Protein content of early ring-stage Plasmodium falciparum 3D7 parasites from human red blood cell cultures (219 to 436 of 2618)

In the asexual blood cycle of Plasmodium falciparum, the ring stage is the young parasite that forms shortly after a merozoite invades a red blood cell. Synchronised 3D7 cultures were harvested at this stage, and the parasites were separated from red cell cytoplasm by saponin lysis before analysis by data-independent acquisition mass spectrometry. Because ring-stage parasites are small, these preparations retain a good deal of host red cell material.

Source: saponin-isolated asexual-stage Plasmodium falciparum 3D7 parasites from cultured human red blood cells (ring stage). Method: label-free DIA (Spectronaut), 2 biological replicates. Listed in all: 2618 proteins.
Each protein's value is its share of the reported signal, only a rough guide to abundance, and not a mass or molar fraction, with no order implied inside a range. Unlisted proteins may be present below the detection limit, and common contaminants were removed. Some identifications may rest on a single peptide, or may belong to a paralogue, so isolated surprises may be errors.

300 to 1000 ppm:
Adenylate kinase isoenzyme 1 (AK1) from Homo sapiens; Polyunsaturated fatty acid lipoxygenase ALOX12 (ALOX12) from Homo sapiens; Basigin (BSG) from Homo sapiens; Complement C4-A (C4A) from Homo sapiens; Carbonic anhydrase 1 (CA1) from Homo sapiens; Carbonic anhydrase 2 (CA2) from Homo sapiens; Calpain small subunit 1 (CAPNS1) from Homo sapiens; T-complex protein 1 subunit beta (CCT2) from Homo sapiens; Leukocyte surface antigen CD47 (CD47) from Homo sapiens; Flotillin-1 (FLOT1) from Homo sapiens; Flotillin-2 (FLOT2) from Homo sapiens; Golgi-associated plant pathogenesis-related protein 1 (GLIPR2) from Homo sapiens; Hemoglobin subunit mu (HBM) from Homo sapiens; Endoplasmin (HSP90B1) from Homo sapiens; Heat shock 70 kDa protein 1A (HSPA1A/HSPA1B) from Homo sapiens; Importin subunit alpha-6 (KPNA5/KPNA6/KPNA1) from Homo sapiens.
Importin subunit beta-1 (KPNB1) from Homo sapiens; Protein Mis18-alpha (MIS18A) from Homo sapiens; conserved Plasmodium protein, unknown function (PF3D7_0108500); protein kinase, putative (PF3D7_0203100); asparagine--tRNA ligase (PF3D7_0211800); conserved Plasmodium membrane protein, unknown function (PF3D7_0212400); protein transport protein SEC31 (PF3D7_0214100); N-ethylmaleimide-sensitive fusion protein (PF3D7_0303000); ubiquitin-conjugating enzyme E2, putative (PF3D7_0305700); T-complex protein 1 subunit beta (PF3D7_0306800); 40S ribosomal protein S23, putative (PF3D7_0306900); 60S ribosomal protein L7, putative (PF3D7_0307200); T-complex protein 1 subunit eta (PF3D7_0308200); asparagine synthetase (PF3D7_0309500); 60S acidic ribosomal protein P2 (PF3D7_0309600); eukaryotic translation initiation factor 4E (PF3D7_0315100).
formate-nitrite transporter (PF3D7_0316600); proteasome subunit alpha type-3, putative (PF3D7_0317000); 40S ribosomal protein S11, putative (PF3D7_0317600); armadillo-domain containing rhoptry protein (PF3D7_0414900); 60S ribosomal protein L15, putative (PF3D7_0415900); bifunctional dihydrofolate reductase-thymidylate synthase (PF3D7_0417200); ran-specific GTPase-activating protein 1, putative (PF3D7_0419600); Plasmodium exported protein (PHISTb), unknown function (PF3D7_0424600); Plasmodium exported protein, unknown function (PF3D7_0501000); skeleton-binding protein 1 (PF3D7_0501300); actin-depolymerizing factor 1 (PF3D7_0503400); ras-related protein Rab-1B (PF3D7_0512600); eukaryotic translation initiation factor 3 subunit B, putative (PF3D7_0517700); proteasome subunit beta type-1, putative (PF3D7_0518300); single-stranded DNA-binding protein, putative (PF3D7_0520400); adenosylhomocysteinase (PF3D7_0520900).
acyl-CoA synthetase (PF3D7_0525100); ubiquitin carboxyl-terminal hydrolase 14 (PF3D7_0527200); conserved Plasmodium protein, unknown function (PF3D7_0604500); proteasome subunit alpha type-2, putative (PF3D7_0608500); peptidyl-tRNA hydrolase PTRHD1, putative (PF3D7_0610500); transketolase (PF3D7_0610800); 60S ribosomal protein L19 (PF3D7_0614500); conserved protein, unknown function (PF3D7_0618200); pyridoxine biosynthesis protein PDX1 (PF3D7_0621200); nascent polypeptide-associated complex subunit alpha, putative (PF3D7_0621800); choline/ethanolaminephosphotransferase, putative (PF3D7_0628300); DnaJ protein, putative (PF3D7_0629200); importin-7, putative (PF3D7_0706000); prefoldin subunit 3, putative (PF3D7_0718500); 60S ribosomal protein L11a, putative (PF3D7_0719600); dynein heavy chain, putative (PF3D7_0729900).
1-cys peroxiredoxin (PF3D7_0802200); proteasome subunit beta type-4 (PF3D7_0803800); 26S proteasome regulatory subunit RPN10, putative (PF3D7_0807800); coatomer subunit epsilon, putative (PF3D7_0808400); acyl-CoA binding protein, putative (PF3D7_0810000); karyopherin alpha (PF3D7_0812400); conserved protein, unknown function (PF3D7_0813300); conserved protein, unknown function (PF3D7_0813400); 14-3-3 protein (PF3D7_0818200); conserved protein, unknown function (PF3D7_0819600); U6 snRNA-associated Sm-like protein LSm3, putative (PF3D7_0819900); 60S ribosomal protein L22, putative (PF3D7_0821700); protein transport protein SEC61 subunit beta, putative (PF3D7_0821800); protein transport protein SEC23 (PF3D7_0822600); CRA domain-containing protein, putative (PF3D7_0830400); ras-related protein RAB7 (PF3D7_0903200).
alpha tubulin 1 (PF3D7_0903700); proteasome activator 28 subunit beta, putative (PF3D7_0907700); major facilitator superfamily-related transporter, putative (PF3D7_0914700); DnaJ protein, putative (PF3D7_0919100); inosine-5'-monophosphate dehydrogenase (PF3D7_0920800); polyadenylate-binding protein 2, putative (PF3D7_0923900); parasitophorous vacuolar protein 5, putative (PF3D7_0925900); 60S ribosomal protein L13, putative (PF3D7_1004000); eukaryotic translation initiation factor 3 subunit D, putative (PF3D7_1007900); 26S protease regulatory subunit 4, putative (PF3D7_1008400); adenylate kinase (PF3D7_1008900); proteasome subunit beta type-5 (PF3D7_1011400); GMP synthase (PF3D7_1012600); 60S ribosomal protein L3 (PF3D7_1027800); RING zinc finger protein, putative (PF3D7_1028200); early transcribed membrane protein 10.2 (PF3D7_1033200).
bromodomain protein 1 (PF3D7_1033700); ADP/ATP transporter on adenylate translocase (PF3D7_1037300); antigen UB05 (PF3D7_1038000); 60S acidic ribosomal protein P1, putative (PF3D7_1103100); 60S ribosomal protein L36 (PF3D7_1109900); ubiquitin domain-containing protein DSK2, putative (PF3D7_1113400); pyridoxine biosynthesis protein PDX2 (PF3D7_1116200); folate transporter 2 (PF3D7_1116500); conserved protein, unknown function (PF3D7_1117300); insulinase, putative (PF3D7_1118300); golgi protein 2 (PF3D7_1123500); CRAL/TRIO domain-containing protein, putative (PF3D7_1127600); bifunctional farnesyl/geranylgeranyl diphosphate synthase (PF3D7_1128400); 60S ribosomal protein L38 (PF3D7_1130100); 60S ribosomal protein P0 (PF3D7_1130200); T-complex protein 1 subunit alpha (PF3D7_1132200).
protein disulfide isomerase (PF3D7_1134100); ras-related protein Rab-6 (PF3D7_1144900); dynamin-like protein (PF3D7_1145400); high mobility group protein B1 (PF3D7_1202900); ubiquitin-conjugating enzyme E2 (PF3D7_1203900); proline--tRNA ligase (PF3D7_1213800); glycerol-3-phosphate dehydrogenase (PF3D7_1216200); dynamin-like protein, putative (PF3D7_1218500); clathrin heavy chain, putative (PF3D7_1219100); haloacid dehalogenase-like hydrolase, putative (PF3D7_1226300); macrophage migration inhibitory factor (PF3D7_1229400); T-complex protein 1 subunit gamma (PF3D7_1229500); ras-related protein Rab-2 (PF3D7_1231100); serine hydroxymethyltransferase (PF3D7_1235600); conserved protein, unknown function (PF3D7_1237700); gamete antigen 27/25 (PF3D7_1302100).
40S ribosomal protein S7, putative (PF3D7_1302800); 26S protease regulatory subunit 10B, putative (PF3D7_1306400); H/ACA ribonucleoprotein complex subunit 1, putative (PF3D7_1309500); vacuolar protein sorting-associated protein 18, putative (PF3D7_1309700); eukaryotic translation initation factor 4 gamma (PF3D7_1312900); zinc finger protein, putative (PF3D7_1317400); 60S ribosomal protein L6, putative (PF3D7_1323100); isoleucine--tRNA ligase, putative (PF3D7_1332900); 60S ribosomal protein L6, putative (PF3D7_1338200); 60S ribosomal protein L18-2, putative (PF3D7_1341300); myosin A (PF3D7_1342600); kelch protein K13 (PF3D7_1343700); isocitrate dehydrogenase (PF3D7_1345700); T-complex protein 1 subunit delta (PF3D7_1357800); YOP1-like protein, putative (PF3D7_1358700); falcilysin (PF3D7_1360800).
conserved protein, unknown function (PF3D7_1366900); 26S proteasome regulatory subunit RPN11, putative (PF3D7_1368100); ABC transporter E family member 1, putative (PF3D7_1368200); Plasmodium exported protein (PHISTa), unknown function (PF3D7_1372000); serine/threonine protein phosphatase CPPED1, putative (PF3D7_1403900); eukaryotic translation initiation factor 2 subunit gamma, putative (PF3D7_1410600); conserved protein, unknown function (PF3D7_1410700); actin II (PF3D7_1412500); 26S proteasome regulatory subunit RPN13, putative (PF3D7_1414000); protein SEY1, putative (PF3D7_1416100); conserved Plasmodium protein, unknown function (PF3D7_1419700); glycine--tRNA ligase (PF3D7_1420400); surface protein P113 (PF3D7_1420700); 40S ribosomal protein S25 (PF3D7_1421200); 60S ribosomal protein L21 (PF3D7_1426000); coatomer subunit beta, putative (PF3D7_1429800).
DNA topoisomerase 2 (PF3D7_1433500); calmodulin (PF3D7_1434200); glucose-6-phosphate isomerase (PF3D7_1436000); translocon component PTEX150 (PF3D7_1436300); HSP40, subfamily A (PF3D7_1437900); FACT complex subunit SSRP1, putative (PF3D7_1441400); tRNA import protein tRIP (PF3D7_1442300); 1-acyl-sn-glycerol-3-phosphate acyltransferase, putative (PF3D7_1444300); conserved Plasmodium protein, unknown function (PF3D7_1445700); ATP-dependent RNA helicase DDX5, putative (PF3D7_1445900); signal recognition particle subunit SRP54 (PF3D7_1450100); rhoptry neck protein 2 (PF3D7_1452000); aminopeptidase P (PF3D7_1454400); 6-phosphogluconate dehydrogenase, decarboxylating (PF3D7_1454700); V-type H(+)-translocating pyrophosphatase, putative (PF3D7_1456800); ATP-dependent RNA helicase DBP5 (PF3D7_1459000).
conserved protein, unknown function (PF3D7_1459400); 60S ribosomal protein L29, putative (PF3D7_1460300); 60S ribosomal protein L27 (PF3D7_1460700); MORN repeat protein, putative (PF3D7_1461400); ATP synthase (C/AC39) subunit, putative (PF3D7_1464700); kelch domain-containing protein, putative (PF3D7_1468100); proteasome subunit beta type-2, putative (PF3D7_1470900); DnaJ protein, putative (PF3D7_1473200); Serine/threonine-protein phosphatase 2A 65 kDa regulatory subunit A alpha isoform (PPP2R1A) from Homo sapiens; Peroxiredoxin-6 (PRDX6) from Homo sapiens; 26S proteasome regulatory subunit 7 (PSMC2) from Homo sapiens; Ras-related protein Rab-6A (RAB6A) from Homo sapiens; Ras-related protein Rap-2b (RAP2B) from Homo sapiens; Protein S100-A4 (S100A4) from Homo sapiens; Protein S100-A6 (S100A6) from Homo sapiens; Serologically defined colon cancer antigen 8 (SDCCAG8) from Homo sapiens.
Urea transporter 1 (SLC14A1) from Homo sapiens; Protein-glutamine gamma-glutamyltransferase 2 (TGM2) from Homo sapiens; Tropomyosin 1 (Alpha), isoform CRA_m (TPM1) from Homo sapiens; Tropomyosin alpha-3 chain (TPM3) from Homo sapiens; Tubulin alpha-1B chain (TUBA1B) from Homo sapiens; Tubulin beta-4B chain (TUBB4B) from Homo sapiens; Vacuolar protein sorting-associated protein VTA1 homolog (VTA1) from Homo sapiens.

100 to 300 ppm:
Dystonin (DST) from Homo sapiens; Gelsolin (GSN) from Homo sapiens; Histone H2A type 2-B (H2AC21) from Homo sapiens; Platelet-activating factor acetylhydrolase IB subunit alpha2 (PAFAH1B2) from Homo sapiens; conserved Plasmodium protein, unknown function (PF3D7_0404300) from Plasmodium falciparum; phosphoglucomutase-2 (PF3D7_0413500) from Plasmodium falciparum; FACT complex subunit SPT16, putative (PF3D7_0517400) from Plasmodium falciparum; PF3D7_0626700 from Plasmodium falciparum; erythrocyte membrane-associated antigen (PF3D7_0703500) from Plasmodium falciparum; inner membrane complex protein 1c, putative (PF3D7_1003600) from Plasmodium falciparum; dipeptidyl aminopeptidase 1 (PF3D7_1116700) from Plasmodium falciparum; apical membrane antigen 1 (PF3D7_1133400) from Plasmodium falciparum; proliferating cell nuclear antigen 2 (PF3D7_1226600) from Plasmodium falciparum; ras-related protein Rab-11A (PF3D7_1320600) from Plasmodium falciparum; 60S ribosomal protein L23, putative (PF3D7_1331800) from Plasmodium falciparum; ethanolamine-phosphate cytidylyltransferase (PF3D7_1347700) from Plasmodium falciparum; Plasmodium exported protein (PHISTb), unknown function (PF3D7_1401600) from Plasmodium falciparum; 60S ribosomal protein L7-3, putative (PF3D7_1424400) from Plasmodium falciparum; Superoxide dismutase [Cu-Zn] (SOD1) from Homo sapiens.